## Rattus norvegicus Pbp2 – Phosphatidylethanolamine binding protein 2

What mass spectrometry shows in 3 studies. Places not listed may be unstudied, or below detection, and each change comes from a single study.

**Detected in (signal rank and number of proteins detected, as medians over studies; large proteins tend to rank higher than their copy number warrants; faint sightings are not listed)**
• spermatids [#300 of 4200 (1 study)]
• spermatocytes [#440 of 4300 (1 study)]
• testis [#690 of 4400 (2 studies, 610 to 760)]
• Sertoli cells [#1600 of 4400 (1 study)]

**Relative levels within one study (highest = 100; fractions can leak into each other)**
• testis 100, kidney 5

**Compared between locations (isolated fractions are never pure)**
• testis vs kidney — Rattus norvegicus — 17× higher (n=4)